fut-8, Alpha-(1,6)-fucosyltransferase in Caenorhabditis elegans [G5EFE7]

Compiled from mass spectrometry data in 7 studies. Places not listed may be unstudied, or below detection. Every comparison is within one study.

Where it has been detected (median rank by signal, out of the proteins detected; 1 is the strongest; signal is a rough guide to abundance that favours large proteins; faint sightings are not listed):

* whole body [rank 2800 of 5100 (3 studies, 2400 to 3600)]
* young adult [rank 2900 of 5200 (2 studies, 2600 to 3200)]
* L4 larva [rank 3400 of 6000 (1 study)]
* whole organism [rank 3700 of 5300 (1 study)]

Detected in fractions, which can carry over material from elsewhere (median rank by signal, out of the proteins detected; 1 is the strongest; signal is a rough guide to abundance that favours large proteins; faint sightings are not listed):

* L4 larva, mitochondria [rank 1600 of 5900 (1 study)]